Vitis vinifera VIT_08s0007g08310 Galactinol--sucrose galactosyltransferase

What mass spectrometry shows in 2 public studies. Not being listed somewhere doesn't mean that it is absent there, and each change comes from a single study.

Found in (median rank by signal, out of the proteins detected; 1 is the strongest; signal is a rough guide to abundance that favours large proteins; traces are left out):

• berry skin  no. 580 of 1000 (1 study)

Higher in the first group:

• veraison vs pre-veraison, in berry mesocarp of Niagara Rosada grapevine: 4.8x (n=3)

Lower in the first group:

• post-veraison vs veraison, in berry mesocarp of Niagara Rosada grapevine: 4.9x (n=3)